Optineurin proximity labelling with miniTurbo in human cultured cells: biotin-labelled versus unlabelled streptavidin pull-downs [1-322 of 644]

Optineurin (OPTN) is an autophagy receptor that binds ubiquitinated cargo and links it to LC3 on the growing autophagosome membrane. It works in several selective pathways, and when overexpressed it can trigger the degradation of peroxisomes. Here, human cells expressing OPTN fused to GFP and to miniTurbo, a fast biotin ligase that tags proteins lying within a few nanometres, were first treated with bafilomycin A1 to block lysosomal degradation. They were then given biotin or left without it, and biotinylated proteins were captured on streptavidin beads, so proteins enriched with biotin are candidate neighbours of OPTN.

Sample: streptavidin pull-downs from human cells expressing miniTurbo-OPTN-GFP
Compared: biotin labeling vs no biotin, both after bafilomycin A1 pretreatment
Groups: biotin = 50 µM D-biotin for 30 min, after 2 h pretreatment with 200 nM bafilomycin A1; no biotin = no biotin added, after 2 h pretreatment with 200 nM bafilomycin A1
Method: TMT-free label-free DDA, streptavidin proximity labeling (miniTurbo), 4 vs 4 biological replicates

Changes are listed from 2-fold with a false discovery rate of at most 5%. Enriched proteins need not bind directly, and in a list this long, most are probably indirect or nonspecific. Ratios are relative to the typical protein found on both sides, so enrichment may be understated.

Of 2621 proteins compared, 644 were enriched.

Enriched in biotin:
gene name	protein name	fold change	replicates agreeing	q
TMF1	TATA element modulatory factor	79×	4/4	3e-06
GOLGB1	Golgin subfamily B member 1	66×	4/4	4e-09
CD2AP	CD2-associated protein	62×	4/4	1e-06
PCM1	Pericentriolar material 1 protein	53×	4/4	1e-06
MRPS10	Small ribosomal subunit protein uS10m	47×	4/4	4e-05
PIBF1	Progesterone-induced-blocking factor 1	42×	4/4	3e-05
SYNRG	Synergin gamma	36×	4/4	3e-06
SHTN1	Shootin-1	36×	4/4	1e-06
CORO7	Coronin-7	35×	4/4	3e-06
ARHGEF2	Rho guanine nucleotide exchange factor 2	35×	4/4	5e-07
CC2D1A	Coiled-coil and C2 domain-containing protein 1A	34×	4/4	5e-06
STIM1	Stromal interaction molecule 1	33×	4/4	1e-06
CNOT10	CCR4-NOT transcription complex subunit 10	31×	4/4	8e-05
MAP4	Microtubule-associated protein 4	31×	4/4	1e-05
EIF4G2	Eukaryotic translation initiation factor 4 gamma 2	31×	4/4	9e-07
PEX14	Peroxisomal membrane protein PEX14	30×	4/4	5e-07
EIF4B	Eukaryotic translation initiation factor 4B	29×	4/4	8e-06
CCT8	T-complex protein 1 subunit theta	29×	4/4	2e-07
GEMIN4	Gem-associated protein 4	28×	4/4	1e-05
PRRC2A	Protein PRRC2A	28×	4/4	1e-06
PAK2	Serine/threonine-protein kinase PAK 2	28×	4/4	1e-05
CLINT1	Clathrin interactor 1	28×	4/4	8e-07
AHNAK	Neuroblast differentiation-associated protein AHNAK	27×	4/4	5e-07
XAB2	Pre-mRNA-splicing factor SYF1	27×	4/4	6e-05
TBK1	Serine/threonine-protein kinase TBK1	27×	4/4	4e-05
ANKRD28	Serine/threonine-protein phosphatase 6 regulatory ankyrin repeat subunit A	26×	4/4	2e-05
LUZP1	Leucine zipper protein 1	25×	4/4	4e-06
WDCP	WD repeat and coiled-coil-containing protein	24×	4/4	1e-05
SYAP1	Synapse-associated protein 1	24×	4/4	1e-06
WNK1	Serine/threonine-protein kinase WNK1	22×	4/4	3e-06
CCT6A	T-complex protein 1 subunit zeta	21×	4/4	1e-06
AP2A2	AP-2 complex subunit alpha-2	20×	4/4	3e-06
SPART	Spartin	20×	4/4	2e-05
CNOT3	CCR4-NOT transcription complex subunit 3	19×	4/4	0.0002
NAP1L1	Nucleosome assembly protein 1-like 1	18×	4/4	2e-05
SPTBN2	Spectrin beta chain, non-erythrocytic 2	18×	4/4	6e-06
SLK	STE20-like serine/threonine-protein kinase	17×	4/4	0.0002
EIF4E2	Eukaryotic translation initiation factor 4E type 2	16×	4/4	1e-05
BAG2	BAG family molecular chaperone regulator 2	16×	4/4	2e-07
AHNAK2	Protein AHNAK2	16×	4/4	3e-06
EPS15L1	Epidermal growth factor receptor substrate 15-like 1	16×	4/4	1e-06
AKAP12	A-kinase anchor protein 12	15×	4/4	3e-05
BRCC3	Lys-63-specific deubiquitinase BRCC36	15×	4/4	3e-05
SEC16A	Protein transport protein Sec16A	15×	4/4	4e-06
RTN4	Reticulon-4	15×	4/4	4e-06
IGF2R	Cation-independent mannose-6-phosphate receptor	15×	4/4	2e-07
DDX20	Probable ATP-dependent RNA helicase DDX20	15×	4/4	3e-06
EIF3B	Eukaryotic translation initiation factor 3 subunit B	14×	4/4	1e-06
ITPRID2	Protein ITPRID2	14×	4/4	3e-05
TMOD3	Tropomodulin-3	14×	4/4	6e-05
CSNK1A1	Casein kinase I isoform alpha	14×	4/4	0.0002
GSPT1	Eukaryotic peptide chain release factor GTP-binding subunit ERF3A	14×	4/4	4e-05
OCRL	Inositol polyphosphate 5-phosphatase OCRL	13×	4/4	2e-05
TRIP11	Thyroid receptor-interacting protein 11	13×	4/4	0.0003
SPAG9	C-Jun-amino-terminal kinase-interacting protein 4	13×	4/4	8e-07
CSDE1	Cold shock domain-containing protein E1	13×	4/4	3e-06
BABAM2	BRISC and BRCA1-A complex member 2	13×	4/4	1e-05
ERCC6L	DNA excision repair protein ERCC-6-like	13×	4/4	3e-05
BUB1B	Mitotic checkpoint serine/threonine-protein kinase BUB1 beta	13×	4/4	0.0002
STAT3	Signal transducer and activator of transcription 3	13×	4/4	8e-06
MAP1B	Microtubule-associated protein 1B	12×	4/4	5e-06
CEP170	Centrosomal protein of 170 kDa	12×	4/4	6e-06
CCT2	T-complex protein 1 subunit beta	12×	4/4	3e-06
TJP2	Tight junction protein 2	12×	4/4	2e-05
TBC1D5	TBC1 domain family member 5	12×	4/4	0.0001
CCP110	Centriolar coiled-coil protein of 110 kDa	12×	4/4	0.0002
ZYX	Zyxin	12×	4/4	6e-06
RPLP1	Large ribosomal subunit protein P1	12×	4/4	0.0002
STRN	Striatin	11×	4/4	2e-06
ISY1	Pre-mRNA-splicing factor ISY1 homolog	11×	4/4	5e-05
ZNF830	Zinc finger protein 830	11×	4/4	0.0002
GIGYF2	GRB10-interacting GYF protein 2	11×	4/4	8e-07
FXR2	RNA-binding protein FXR2	11×	4/4	0.0002
GOLGA3	Golgin subfamily A member 3	11×	4/4	1e-06
SEC23IP	SEC23-interacting protein	11×	4/4	2e-06
PDLIM1	PDZ and LIM domain protein 1	11×	4/4	0.0002
DST	Dystonin	11×	4/4	3e-05
DNAJC13	DnaJ homolog subfamily C member 13	11×	4/4	0.0002
UPF1	Regulator of nonsense transcripts 1	11×	4/4	3e-06
MRPS35	Small ribosomal subunit protein mS35	10×	4/4	3e-06
AP3D1	AP-3 complex subunit delta-1	10×	4/4	6e-05
DYNLL2	Dynein light chain 2, cytoplasmic	10×	4/4	2e-06
UBAP1	Ubiquitin-associated protein 1	10×	4/4	3e-05
PPP1R12A	Protein phosphatase 1 regulatory subunit 12A	10×	4/4	6e-05
NEK9	Serine/threonine-protein kinase Nek9	10×	4/4	2e-05
EDC4	Enhancer of mRNA-decapping protein 4	10×	4/4	0.0003
PIK3R1	Phosphatidylinositol 3-kinase regulatory subunit alpha	10×	4/4	0.0001
MRPS14	Small ribosomal subunit protein uS14m	10×	4/4	9e-05
SEPTIN2	Septin-2	10×	4/4	2e-05
CYLD	Ubiquitin carboxyl-terminal hydrolase CYLD	9.9×	4/4	0.0002
TRIM27	Zinc finger protein RFP	9.9×	4/4	8e-05
HDLBP	Vigilin	9.7×	4/4	6e-05
PDLIM5	PDZ and LIM domain protein 5	9.7×	4/4	0.0002
WDR6	tRNA (34-2'-O)-methyltransferase regulator WDR6	9.6×	4/4	6e-05
MRPS31	Small ribosomal subunit protein mS31	9.6×	4/4	2e-06
UBAP2L	Ubiquitin-associated protein 2-like	9.5×	4/4	8e-07
MOV10	Helicase MOV-10	8.9×	4/4	0.0001
STAMBPL1	AMSH-like protease	8.8×	4/4	5e-05
CNOT1	CCR4-NOT transcription complex subunit 1	8.6×	4/4	2e-06
CLASP2	CLIP-associating protein 2	8.6×	4/4	0.003
RPL21	Large ribosomal subunit protein eL21	8.6×	4/4	3e-05
CORO1C	Coronin-1C	8.6×	4/4	2e-05
CNOT7	CCR4-NOT transcription complex subunit 7	8.5×	4/4	0.0006
TACC1	Transforming acidic coiled-coil-containing protein 1	8.4×	4/4	6e-05
EXOSC3	Exosome complex component RRP40	8.4×	4/4	1e-05
MRPS17	Small ribosomal subunit protein uS17m	8.3×	4/4	2e-05
FLNA	Filamin-A	8.2×	4/4	8e-07
CNOT2	CCR4-NOT transcription complex subunit 2	8.2×	4/4	4e-05
STK3	Serine/threonine-protein kinase 3	8.1×	4/4	5e-05
G3BP1	Ras GTPase-activating protein-binding protein 1	8.1×	4/4	2e-05
NISCH	Nischarin	8×	4/4	0.0001
GEMIN2	Gem-associated protein 2	7.9×	4/4	2e-05
TRIP6	Thyroid receptor-interacting protein 6	7.9×	4/4	0.0002
EIF3K	Eukaryotic translation initiation factor 3 subunit K	7.9×	4/4	4e-05
YTHDC2	3'-5' RNA helicase YTHDC2	7.9×	4/4	3e-05
LRCH2	Leucine-rich repeat and calponin homology domain-containing protein 2	7.9×	4/4	5e-05
MGA	MAX gene-associated protein	7.9×	4/4	7e-05
RALGAPB	Ral GTPase-activating protein subunit beta	7.8×	4/4	0.0002
STX5	Syntaxin-5	7.8×	4/4	2e-05
GAK	Cyclin-G-associated kinase	7.7×	4/4	0.0004
KIDINS220	Kinase D-interacting substrate of 220 kDa	7.6×	4/4	0.0001
TMEM160	Transmembrane protein 160	7.6×	4/4	0.0001
MRPS28	Small ribosomal subunit protein bS1m	7.6×	4/4	1e-05
MYCBP2	E3 ubiquitin-protein ligase MYCBP2	7.6×	4/4	0.0002
DDX41	Probable ATP-dependent RNA helicase DDX41	7.5×	4/4	0.0008
GEMIN6	Gem-associated protein 6	7.5×	4/4	0.0004
CAPRIN1	Caprin-1	7.5×	4/4	2e-05
UBAP2	Ubiquitin-associated protein 2	7.3×	4/4	0.0003
PTPN13	Tyrosine-protein phosphatase non-receptor type 13	7.2×	4/4	2e-05
MRPS23	Small ribosomal subunit protein mS23	7.1×	4/4	2e-05
RPS17	Small ribosomal subunit protein eS17	7.1×	4/4	4e-06
PABPC1	Polyadenylate-binding protein 1	7.1×	4/4	2e-06
SPTBN1	Spectrin beta chain, non-erythrocytic 1	7.1×	4/4	3e-06
SEC24B	Protein transport protein Sec24B	7.1×	4/4	6e-05
PPP6C	Serine/threonine-protein phosphatase 6 catalytic subunit	7×	4/4	7e-05
EZR	Ezrin	6.9×	4/4	3e-06
MYO6	Unconventional myosin-VI	6.9×	4/4	5e-06
EIF3E	Eukaryotic translation initiation factor 3 subunit E	6.9×	4/4	0.0002
TJP1	Tight junction protein 1	6.8×	4/4	7e-06
ACTR1A	Alpha-centractin	6.8×	4/4	0.001
PTCD3	Small ribosomal subunit protein mS39	6.7×	4/4	3e-06
NUMB	Protein numb homolog	6.7×	4/4	5e-05
EXOSC7	Exosome complex component RRP42	6.7×	4/4	0.0001
TAGLN2	Transgelin-2	6.7×	4/4	1e-05
TBC1D15	TBC1 domain family member 15	6.7×	4/4	8e-06
XRN1	5'-3' exoribonuclease 1	6.7×	4/4	0.0004
RANGAP1	Ran GTPase-activating protein 1	6.6×	4/4	8e-07
HSPA4L	Heat shock 70 kDa protein 4L	6.6×	4/4	0.002
EXOSC4	Exosome complex component RRP41	6.6×	4/4	9e-06
RAB11FIP2	Rab11 family-interacting protein 2	6.5×	4/4	9e-05
HERC2	E3 ubiquitin-protein ligase HERC2	6.4×	4/4	1e-05
PABPC4	Polyadenylate-binding protein 4	6.4×	4/4	5e-06
KIF11	Kinesin-like protein KIF11	6.3×	4/4	7e-06
MRPS9	Small ribosomal subunit protein uS9m	6.3×	4/4	2e-05
GRWD1	Glutamate-rich WD repeat-containing protein 1	6.3×	4/4	6e-05
TNRC6B	Trinucleotide repeat-containing gene 6B protein	6.2×	4/4	4e-05
DYNC1LI2	Cytoplasmic dynein 1 light intermediate chain 2	6.2×	4/4	0.0003
ZNF593	Zinc finger protein 593	6.1×	4/4	0.001
RPS23	Small ribosomal subunit protein uS12	6×	4/4	9e-06
ZC3H18	Zinc finger CCCH domain-containing protein 18	6×	4/4	0.006
CACYBP	Calcyclin-binding protein	6×	4/4	0.0003
PLAA	Phospholipase A-2-activating protein	5.9×	4/4	7e-05
EIF3I	Eukaryotic translation initiation factor 3 subunit I	5.9×	4/4	2e-05
DCTN2	Dynactin subunit 2	5.8×	4/4	3e-05
YWHAB	14-3-3 protein beta/alpha	5.8×	4/4	0.0004
CEP131	Centrosomal protein of 131 kDa	5.8×	4/4	6e-05
MRPL47	Large ribosomal subunit protein uL29m	5.7×	4/4	0.0002
CMTR1	Cap-specific mRNA (nucleoside-2'-O-)-methyltransferase 1	5.7×	4/4	0.0002
HAUS4	HAUS augmin-like complex subunit 4	5.7×	4/4	7e-05
AIMP1	Aminoacyl tRNA synthase complex-interacting multifunctional protein 1	5.7×	4/4	1e-05
GIT1	ARF GTPase-activating protein GIT1	5.7×	4/4	1e-05
AP1M1	AP-1 complex subunit mu-1	5.7×	4/4	4e-05
USP16	Ubiquitin carboxyl-terminal hydrolase 16	5.6×	4/4	0.002
N4BP2	NEDD4-binding protein 2	5.6×	4/4	0.0002
TNRC6A	Trinucleotide repeat-containing gene 6A protein	5.6×	4/4	2e-05
TUBGCP3	Gamma-tubulin complex component 3	5.6×	4/4	0.0006
LAMB1	Laminin subunit beta-1	5.5×	4/4	0.002
RUFY1	RUN and FYVE domain-containing protein 1	5.5×	4/4	0.002
SMN1	Survival motor neuron protein	5.5×	4/4	3e-05
EIF3G	Eukaryotic translation initiation factor 3 subunit G	5.5×	4/4	2e-05
HAUS5	HAUS augmin-like complex subunit 5	5.5×	4/4	0.0003
MRPL15	Large ribosomal subunit protein uL15m	5.5×	4/4	0.0009
FXR1	RNA-binding protein FXR1	5.5×	4/4	8e-05
CCT7	T-complex protein 1 subunit eta	5.4×	4/4	1e-05
CCT3	T-complex protein 1 subunit gamma	5.4×	4/4	3e-05
PKN2	Serine/threonine-protein kinase N2	5.4×	4/4	0.0003
DYNC1LI1	Cytoplasmic dynein 1 light intermediate chain 1	5.4×	4/4	0.004
PLEKHA7	Pleckstrin homology domain-containing family A member 7	5.3×	4/4	0.001
RPL10A	Large ribosomal subunit protein uL1	5.3×	4/4	1e-06
EIF3F	Eukaryotic translation initiation factor 3 subunit F	5.3×	4/4	8e-06
EPS15	Epidermal growth factor receptor substrate 15	5.3×	4/4	0.0003
EXOSC2	Exosome complex component RRP4	5.3×	4/4	0.0003
MRPS18C	Small ribosomal subunit protein bS18m	5.3×	4/4	0.0002
WASL	Actin nucleation-promoting factor WASL	5.2×	4/4	0.0004
NOL9	Polynucleotide 5'-hydroxyl-kinase NOL9	5.2×	4/4	0.0002
CKAP5	Cytoskeleton-associated protein 5	5.2×	4/4	8e-06
LYAR	Cell growth-regulating nucleolar protein	5.2×	4/4	0.0009
DVL3	Segment polarity protein dishevelled homolog DVL-3	5.2×	4/4	0.0008
TIMM44	Mitochondrial import inner membrane translocase subunit TIM44	5.2×	4/4	4e-06
ANKRD17	Ankyrin repeat domain-containing protein 17	5.2×	4/4	0.0004
MIS18A	Protein Mis18-alpha	5.1×	4/4	0.0004
AQR	RNA helicase aquarius	5.1×	4/4	7e-06
MRPS22	Small ribosomal subunit protein mS22	5.1×	4/4	1e-05
RPL7	Large ribosomal subunit protein uL30	5.1×	4/4	5e-06
ARFGAP1	ADP-ribosylation factor GTPase-activating protein 1	5.1×	4/4	5e-05
RPL32	Large ribosomal subunit protein eL32	5.1×	4/4	7e-06
TRIP4	Activating signal cointegrator 1	5×	4/4	2e-05
CTCF	Transcriptional repressor CTCF	5×	4/4	0.01
RPLP2	Large ribosomal subunit protein P2	5×	4/4	0.0002
CEP97	Centrosomal protein of 97 kDa	5×	4/4	1e-05
CHMP4B	Charged multivesicular body protein 4b	4.9×	4/4	0.01
NCBP3	Nuclear cap-binding protein subunit 3	4.9×	4/4	0.002
AP2A1	AP-2 complex subunit alpha-1	4.9×	4/4	0.0002
WDR77	Methylosome protein WDR77	4.9×	4/4	0.0005
ZCCHC8	Zinc finger CCHC domain-containing protein 8	4.9×	4/4	5e-05
SLC30A6	Zinc transporter 6	4.9×	4/4	0.002
NDUFAF7	Protein arginine methyltransferase NDUFAF7, mitochondrial	4.9×	4/4	0.002
VIM	Vimentin	4.9×	4/4	0.0001
GOLGA2	Golgin subfamily A member 2	4.9×	4/4	2e-05
WDR45	WD repeat domain phosphoinositide-interacting protein 4	4.7×	4/4	0.0001
EIF3D	Eukaryotic translation initiation factor 3 subunit D	4.7×	4/4	4e-05
COG1	Conserved oligomeric Golgi complex subunit 1	4.7×	4/4	0.0001
KTN1	Kinectin	4.7×	4/4	0.01
DBNL	Drebrin-like protein	4.7×	4/4	0.002
STEEP1	STING ER exit protein	4.7×	4/4	0.003
RAB11FIP1	Rab11 family-interacting protein 1	4.7×	4/4	5e-06
AGFG1	Arf-GAP domain and FG repeat-containing protein 1	4.6×	4/4	3e-06
SSX2IP	Afadin- and alpha-actinin-binding protein	4.6×	4/4	4e-05
EIF5B	Eukaryotic translation initiation factor 5B	4.6×	4/4	0.0007
LARP1	La-related protein 1	4.6×	4/4	3e-05
ACBD5	Acyl-CoA-binding domain-containing protein 5	4.6×	4/4	0.0008
AGO2	Protein argonaute-2	4.6×	4/4	0.006
PTPN23	Tyrosine-protein phosphatase non-receptor type 23	4.6×	4/4	0.02
IMP3	U3 small nucleolar ribonucleoprotein protein IMP3	4.5×	4/4	0.0005
STUB1	E3 ubiquitin-protein ligase CHIP	4.5×	4/4	1e-05
CCT4	T-complex protein 1 subunit delta	4.5×	4/4	4e-05
HAUS7	HAUS augmin-like complex subunit 7	4.5×	4/4	0.003
EEA1	Early endosome antigen 1	4.4×	4/4	0.002
SNRPG	Small nuclear ribonucleoprotein G	4.4×	4/4	0.0006
RBM12	RNA-binding protein 12	4.4×	4/4	0.004
HSPA8	Heat shock cognate 71 kDa protein	4.4×	4/4	5e-06
AMOT	Angiomotin	4.4×	4/4	0.0002
RPL10	Large ribosomal subunit protein uL16	4.4×	4/4	3e-06
ARCN1	Coatomer subunit delta	4.4×	4/4	0.0008
SNX2	Sorting nexin-2	4.4×	4/4	0.007
KLC1	Kinesin light chain 1	4.4×	4/4	8e-05
MRPS25	Small ribosomal subunit protein mS25	4.3×	4/4	4e-05
AP3S1	AP-3 complex subunit sigma-1	4.3×	4/4	0.0008
TXLNA	Alpha-taxilin	4.3×	4/4	0.005
SEPTIN9	Septin-9	4.3×	4/4	7e-05
RPL7A	Large ribosomal subunit protein eL8	4.3×	4/4	3e-06
GGCT	Gamma-glutamylcyclotransferase	4.3×	4/4	0.0001
RNF121	E3 ubiquitin ligase RNF121	4.3×	4/4	0.0004
RPF2	Ribosome production factor 2 homolog	4.3×	4/4	0.03
KNOP1	Lysine-rich nucleolar protein 1	4.3×	4/4	0.01
SRSF5	Serine/arginine-rich splicing factor 5	4.3×	4/4	0.02
RPS15	Small ribosomal subunit protein uS19	4.3×	4/4	3e-05
KPNA3	Importin subunit alpha-4	4.2×	4/4	0.001
WRNIP1	ATPase WRNIP1	4.2×	4/4	0.001
DAP3	Small ribosomal subunit protein mS29	4.2×	4/4	7e-06
RPL18A	Large ribosomal subunit protein eL20	4.2×	4/4	7e-06
MRPS24	Small ribosomal subunit protein uS3m	4.2×	4/4	6e-05
SMAP2	Stromal membrane-associated protein 2	4.2×	4/4	0.002
TTF2	Transcription termination factor 2	4.2×	4/4	0.0002
CLNS1A	Methylosome subunit pICln	4.2×	4/4	0.001
NOC3L	Nucleolar complex protein 3 homolog	4.2×	4/4	0.003
EIF2AK2	Interferon-induced, double-stranded RNA-activated protein kinase	4.2×	4/4	0.002
CDC40	Pre-mRNA-processing factor 17	4.2×	4/4	0.03
EIF3C	Eukaryotic translation initiation factor 3 subunit C	4.2×	4/4	2e-05
SRP68	Signal recognition particle subunit SRP68	4.2×	4/4	0.0001
PKN3	Serine/threonine-protein kinase N3	4.2×	4/4	0.0002
RPS24	Small ribosomal subunit protein eS24	4.2×	4/4	0.0002
SART3	Spliceosome associated factor 3, U4/U6 recycling protein	4.1×	4/4	0.0002
ELP1	Elongator complex protein 1	4.1×	4/4	0.0001
MACF1	Microtubule-actin cross-linking factor 1, isoforms 1/2/3/4/5	4.1×	4/4	5e-05
RPL13A	Large ribosomal subunit protein uL13	4.1×	4/4	5e-06
RPL4	Large ribosomal subunit protein uL4	4.1×	4/4	3e-06
FMR1	Fragile X messenger ribonucleoprotein 1	4.1×	4/4	0.0001
BCAS2	Pre-mRNA-splicing factor SPF27	4.1×	4/4	0.0003
FAM120A	Constitutive coactivator of PPAR-gamma-like protein 1	4.1×	4/4	0.02
CHST14	Carbohydrate sulfotransferase 14	4.1×	4/4	0.003
CRNKL1	Crooked neck-like protein 1	4.1×	4/4	0.006
GCC2	GRIP and coiled-coil domain-containing protein 2	4.1×	4/4	0.003
VPS35	Vacuolar protein sorting-associated protein 35	4.1×	4/4	0.0008
LPP	Lipoma-preferred partner	4×	4/4	0.03
USO1	General vesicular transport factor p115	4×	4/4	7e-05
ZC3HAV1	Zinc finger CCCH-type antiviral protein 1	4×	4/4	4e-06
CCNB1	G2/mitotic-specific cyclin-B1	4×	4/4	0.0007
RPA2	Replication protein A 32 kDa subunit	4×	4/4	0.002
PDAP1	28 kDa heat- and acid-stable phosphoprotein	4×	4/4	4e-05
STRN3	Striatin-3	4×	4/4	7e-05
PIP5K1A	Phosphatidylinositol 4-phosphate 5-kinase type-1 alpha	4×	4/4	0.0003
RPL30	Large ribosomal subunit protein eL30	4×	4/4	2e-05
LIMD1	LIM domain-containing protein 1	3.9×	4/4	0.001
PRPF31	U4/U6 small nuclear ribonucleoprotein Prp31	3.9×	4/4	3e-05
HUWE1	E3 ubiquitin-protein ligase HUWE1	3.9×	4/4	0.005
EXOC3	Exocyst complex component 3	3.9×	4/4	0.0008
EPPK1	Epiplakin	3.9×	4/4	0.0005
SRP19	Signal recognition particle 19 kDa protein	3.9×	4/4	0.004
MPRIP	Myosin phosphatase Rho-interacting protein	3.9×	4/4	0.0001
MRPS7	Small ribosomal subunit protein uS7m	3.9×	4/4	3e-05
PPAN	Suppressor of SWI4 1 homolog	3.9×	4/4	0.01
TRIM25	E3 ubiquitin/ISG15 ligase TRIM25	3.9×	4/4	0.0003
ZNF598	E3 ubiquitin-protein ligase ZNF598	3.8×	4/4	0.003
COPE	Coatomer subunit epsilon	3.8×	4/4	0.002
HSPE1	10 kDa heat shock protein, mitochondrial	3.8×	4/4	0.0002
RPL18	Large ribosomal subunit protein eL18	3.8×	4/4	3e-05
DIMT1	Dimethyladenosine transferase	3.8×	4/4	0.01
REXO4	RNA exonuclease 4	3.8×	4/4	0.0006
RPL17	Large ribosomal subunit protein uL22	3.7×	4/4	1e-05
CFAP20	Cilia- and flagella-associated protein 20	3.7×	4/4	0.002
BMS1	Ribosome biogenesis protein BMS1 homolog	3.7×	4/4	0.0002
TRMT11	tRNA (guanine(10)-N(2))-methyltransferase TRMT11	3.7×	4/4	0.006
RPL6	Large ribosomal subunit protein eL6	3.7×	4/4	0.0001
RPS8	Small ribosomal subunit protein eS8	3.7×	4/4	3e-06
HSPH1	Heat shock protein 105 kDa	3.7×	4/4	0.0001
MRPS15	Small ribosomal subunit protein uS15m	3.7×	4/4	7e-06
TUBA1C	Tubulin alpha-1C chain	3.7×	4/4	0.003
NUDT5	ADP-sugar pyrophosphatase	3.7×	4/4	0.0003
IQGAP1	Ras GTPase-activating-like protein IQGAP1	3.7×	4/4	0.0004
PPIE	Peptidyl-prolyl cis-trans isomerase E	3.6×	4/4	0.009
SIPA1L1	Signal-induced proliferation-associated 1-like protein 1	3.6×	4/4	0.0004

TBK1, a kinase known to bind and phosphorylate optineurin, is strongly enriched, and so is the peroxisomal membrane protein PEX14. Golgi tethers (TMF1, GOLGB1), the centriolar satellite protein PCM1 and endocytic adaptors such as CD2AP also score among the highest. Enrichment marks nearness to an overexpressed fusion protein, not direct binding.